# HCFC2 (Host cell factor 2) in Homo sapiens [Q9Y5Z7]

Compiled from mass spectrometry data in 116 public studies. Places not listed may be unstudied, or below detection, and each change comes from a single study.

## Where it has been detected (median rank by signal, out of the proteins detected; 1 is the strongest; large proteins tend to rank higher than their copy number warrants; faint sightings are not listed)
- SEM cells; #1300 of 8100 (1 study)
- testis; #1500 of 5700 (1 study)
- brain endothelial cells; #2000 of 8500 (1 study)
- kidney endothelial cells; #2000 of 8500 (1 study)
- D283 Med cells; #2100 of 9600 (1 study)
- lung endothelial cells; #2100 of 8500 (1 study)
- aortic endothelial cells; #2200 of 8600 (1 study)
- liver endothelial cells; #2200 of 8400 (1 study)
- cardiac endothelial cells; #2200 of 8400 (1 study)
- blood outgrowth endothelial cells; #2400 of 8300 (1 study)
- CD4+ T cells; #2400 of 7700 (2 studies, 1700 to 3200)
- melanoma cells; #2600 of 7400 (1 study)
- lymphoma cell lines; #2900 of 9100 (1 study)
- HUVEC; #3100 of 8900 (2 studies, 2200 to 4000)
- DU145 cells; #2500 of 6000 (1 study)
- kidney; #2700 of 6400 (1 study)
- MM.1S cells; #2900 of 7000 (3 studies, 2400 to 3700)
- Jurkat cells; #3000 of 7700 (3 studies, 860 to 3700)
- OPM-2 cells; #3100 of 8100 (1 study)
- NCI-H929 cells; #3300 of 8500 (1 study)
- fibroblasts; #2800 of 6200 (2 studies, 1000 to 4600)
- MAST109 cells; #3500 of 8700 (1 study)
- PANC-1 cells; #3300 of 7600 (2 studies, 3000 to 3500)
- TIG-3 cells; #3100 of 6700 (1 study)
- LP-1 cells; #3500 of 8100 (1 study)
- SUM159PT cells; #3100 of 6400 (3 studies, 2800 to 4100)
- kidney tubules; #2800 of 5000 (1 study)
- IMR-90 cells; #3400 of 7500 (1 study)
- HEK293T cells; #3600 of 7900 (4 studies, 2100 to 4300)
- NCI-H660 cells; #4000 of 9500 (1 study)
- Mast97 cells; #3900 of 8700 (1 study)
- BT-474 cells; #3700 of 8000 (2 studies, 2900 to 4500)
- T-ALL cells; #3700 of 7500 (1 study)
- LNCaP cells; #3700 of 7400 (2 studies, 2600 to 4800)
- HT-29 cells; #4200 of 9400 (2 studies, 4000 to 4400)
- HFFF-TERT fibroblasts (Homo sapiens with human cytomegalovirus); #3700 of 7300 (1 study)
- mesenchymal stem cells; #3700 of 6900 (2 studies, 3700 to 3800)
- A2780 cells; #3900 of 7300 (1 study)
- KCNR cells; #4300 of 8700 (1 study)
- U2OS cells; #4400 of 9000 (2 studies, 3300 to 5500)
- OVCAR-8 cells; #3900 of 6600 (1 study)
- A549 cells; #4300 of 8100 (3 studies, 4200 to 5200)
- mesangial cells; #4000 of 6800 (1 study)
- CD8+ CAR-T cells; #3900 of 6400 (1 study)
- BJ-5ta cells; #4000 of 6400 (1 study)
- MDA-MB-231 cells; #4800 of 9400 (3 studies, 1200 to 5400)
- HEK293 cells; #4700 of 8700 (7 studies, 2400 to 6200)
- MEG-01 cells; #4400 of 7400 (1 study)
- T-REx-293 cells; #4900 of 8900 (1 study)
- JJN-3 cells; #4800 of 8400 (1 study)
- MDA-MB-468 cells; #5500 of 11000 (1 study)
- iPSC-derived macrophages; #5100 of 9100 (1 study)
- MCF7 cells; #4800 of 8200 (4 studies, 3400 to 5700)
- TT cells; #4900 of 8100 (1 study)
- Flp-In T-REx 293 cells; #4900 of 8300 (1 study)
- 1BR3-hTERT cells; #4700 of 7400 (1 study)
- MD55A3 cells; #4900 of 7700 (1 study)
- osteoblasts; #4800 of 7100 (1 study)
- HT-1080 cells; #5400 of 8500 (2 studies, 5000 to 5800)
- fibroblasts (Homo sapiens with Murine respirovirus); #5000 of 7300 (1 study)
- Ewing sarcoma cells; #5000 of 7300 (1 study)
- bone marrow mesenchymal stem cells; #4900 of 7100 (1 study)
- glioma stem cells; #5400 of 8500 (2 studies, 4600 to 6200)
- LS180 cells; #6100 of 11000 (1 study)
- head and neck squamous cell carcinoma tumor; #5600 of 9200 (1 study)
- A375 cells; #5300 of 8100 (3 studies, 4100 to 5600)
- HFFF-TERT fibroblasts (Homo sapiens with Human betaherpesvirus 5); #5200 of 7800 (1 study)
- Huh7 cells; #5800 of 9500 (2 studies, 5700 to 5900)
- medulloblastoma; #5300 of 7700 (2 studies, 4900 to 5600)
- 1321N1 cells; #6400 of 11000 (1 study)
- SU.86.86 cells; #5500 of 7900 (1 study)
- medulloblastoma tumor; #5700 of 8300 (1 study)
- NALM-6 cells; #5700 of 8100 (1 study)
- SK-MEL-28 cells; #6800 of 11000 (1 study)
- PC-3 cells; #6300 of 9000 (1 study)
- HCT116 cells; #7300 of 11000 (1 study)

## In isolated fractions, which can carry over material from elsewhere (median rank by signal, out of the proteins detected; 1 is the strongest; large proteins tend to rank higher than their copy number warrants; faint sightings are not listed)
- blood serum, depleted of abundant proteins; #160 of 840 (2 studies, 150 to 180)
- fibroblasts, nucleus (Homo sapiens with Murine respirovirus); #1900 of 6600 (1 study)
- fibroblasts, nucleus; #1900 of 6600 (1 study)

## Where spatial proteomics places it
- nucleus, including speckles; HCC827 cells, MCF7 cells, NCI-H322 cells, U251 cells
- nucleus; NCI-H1975 cells, NCI-H2009 cells, NCI-H727 cells, HEK293 cells

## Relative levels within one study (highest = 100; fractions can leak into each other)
- thyroid cancer cells 100, central nervous system cancer cell lines 95, bone cancer cell lines 82, prostate cancer cell lines 79, down to large intestine cancer cell lines 46
- T47D cells 100, MCF7 cells 79, HCC38 cells 79, MDA-MB-157 cells 78, down to SUM149PT cells 47
- TALL-104 cells 100, COG-LL-394h cells 88, MHH-CALL-3 cells 78, CCRF-HSB-2 cells 76, down to MOLT-14 cells 36

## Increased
- human A375 melanoma cells | CR-1-31-B (10 nM, 36 h) vs DMSO | quantified only in A375 CR-1-31-B (n=4)
- surgically resected breast tissue from patients with triple-negative breast cancer | triple-negative breast tumor vs matched adjacent non-tumor tissue | 2.2× (n=9)
- FACS-sorted erythroid cells from in vitro differentiation of human CD34+ hematopoietic stem and progenitor cells | late basophilic stage vs proerythroblast/early basophilic stage | 1.5× (n=4)
- H9 human embryonic stem cells differentiating into induced neurons by NGN2 induction | day 1 vs day 0 of neuronal differentiation | 3× (n=2)
- H9 human embryonic stem cells differentiating into induced neurons by NGN2 induction | day 2 vs day 0 of neuronal differentiation | 4.6× (n=2)
- H9 human embryonic stem cells differentiating into induced neurons by NGN2 induction | day 4 vs day 0 of neuronal differentiation | 3.5× (n=2)
- H9 human embryonic stem cells differentiating into induced neurons by NGN2 induction | day 6 vs day 0 of neuronal differentiation | 3× (n=2); this study has 3 more such comparisons
- human JMSU1 bladder cancer cells | erdafitinib-resistant vs parental | 1.5× (n=3)
- human PC3 prostate cancer cells vs human RWPE-1 benign prostate epithelial cells | PC3 prostate cancer cells vs benign RWPE-1 cells, both in MEM | 1.8× (n=3)

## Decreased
- embryoid bodies differentiated from human H9 embryonic stem cells vs human H9 embryonic stem cells | embryoid body differentiation vs undifferentiated stem cells | 1.3× (n=3)
- human HCC827 lung adenocarcinoma cells | gefitinib-resistant HCC827/GR vs parental HCC827 | quantified only in HCC827 parental (n=3)
- human Huh7 cells | 10 µM DUBTAC A1 (48 h) vs DMSO | 2.7× (n=3)
- proliferative early-passage human IMR90 lung fibroblasts | DMAG-17 (3 days) vs untreated | 2.7× (n=3)
- proliferative early-passage human IMR90 lung fibroblasts | serum starvation (0.01% FBS, 1 day) vs complete medium | 1.5× (n=3)
- human induced pluripotent stem cells 201B7 vs human dermal fibroblasts HDF1388 in culture | iPSC 201B7 vs parental dermal fibroblasts | quantified only in Fibroblasts (n=3)
- human MCF7 breast cancer cells | long-term estrogen-deprived (LTED) vs parental, both serum-starved and unstimulated | 2.2× (n=3)
- human MDA-MB-231 breast cancer cells | palbociclib (7 days) vs DMSO, in serum-containing medium | 1.8× (n=2)
- human MDA-MB-231 breast cancer cells | palbociclib (7 days) vs DMSO, serum-free medium for the last 24 h | 1.7× (n=3)
- human NCI-H1944 lung adenocarcinoma cells | IFN-γ (48 h) vs no IFN-γ, both with negative control siRNA | 1.6× (n=3)
- human NCI-H1944 lung adenocarcinoma cells | IFN-γ (24 h) vs no IFN-γ, both with PTP4A1 siRNA | 1.4× (n=3)
- human NCI-H1944 lung adenocarcinoma cells | IFN-γ (48 h) vs no IFN-γ, both with PTP4A1 siRNA | 1.6× (n=3)
- human OMM2.5 uveal melanoma cells expressing Cas9 with a doxycycline-inducible CDS2 sgRNA | doxycycline-induced CDS2 knockout vs DMSO vehicle | 1.6× (n=3)
- human SH-SY5Y neuroblastoma cells | differentiation for 10 days vs undifferentiated, wild type | 1.7× (n=3)
- human WI-38 fibroblast cells | aging vs control | 2.1×

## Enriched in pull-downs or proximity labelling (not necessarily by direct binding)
- anti-EZH1 pull-downs from human fibroblasts vs anti-IgG pull-downs from human fibroblasts | EZH1 pull-down vs IgG control, quiescent cells | quantified only in Quiescent EZH1 (n=3)
- endogenous immunoprecipitations from human HEK293T cells | RBBP5 IP vs IgG control IP | quantified only in RBBP5 IP (n=3)
- anti-FLAG pull-downs from human HEK293T cells transiently transfected with 3xFLAG constructs | 3xFLAG-DIDO1 pull-down vs empty vector | quantified only in DIDO1 (n=3)
- anti-FLAG pull-downs from human HEK293T cells transiently transfected with 3xFLAG constructs | 3xFLAG-DIDO1 ΔN pull-down vs empty vector | quantified only in DIDO1 ΔN (n=3)
- anti-FLAG pull-downs from human HEK293T cells transiently transfected with 3xFLAG constructs | 3xFLAG-DIDO2 ΔN pull-down vs empty vector | quantified only in DIDO2 ΔN (n=3)
- anti-FLAG pull-downs from human HEK293T cells transiently transfected with 3xFLAG constructs | 3xFLAG-DIDO3 pull-down vs empty vector | quantified only in DIDO3 (n=3); this study has 2 more such comparisons
- streptavidin pull-downs of biotinylated proteins from human MRC-5/hTERT lung fibroblasts expressing TurboID fusions | IRF9-TurboID vs TurboID-GFP, both with IFN-α2 for 120 min | quantified only in IRF9 120 min (n=3)
- neutravidin pull-downs of biotinylated proteins from human NB4 cells expressing BirA ligase | C/EBPα p42-BirA vs BirA alone | 2.9× (n=8)
- anti-JUN immunoprecipitates from nuclear extracts of human SAOS-2 cells | JUN IP in DMSO-treated cells vs JUN IP in JUN-knockout cells | quantified only in DMSO IP (n=4)
- streptavidin pull-downs from human U2OS Flp-In T-REx cells expressing TurboID fusions, induced with tetracycline for 24 h | TurboID-Δ133p53β pull-down vs TurboID alone | quantified only in Δ133p53β (n=3)
- streptavidin pull-downs after antibody-targeted ProtA-Turbo biotinylation in human U937 cells | H3K9me3-targeted ProtA-Turbo vs IgG-targeted control | 2.4× (n=3)

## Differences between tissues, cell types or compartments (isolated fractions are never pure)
- Homo sapiens CD4+ T cells | nucleus vs cytosol, resting cells | 4.2× higher (n=3)
- Homo sapiens HEK293F cells | nuclear fraction vs cytoplasmic fraction | quantified only in nucleus input (n=4)
- human HEK293T cells expressing cleavable epitope-tagged SEC61b | microsomes vs cell lysate | 1.4× lower (n=3)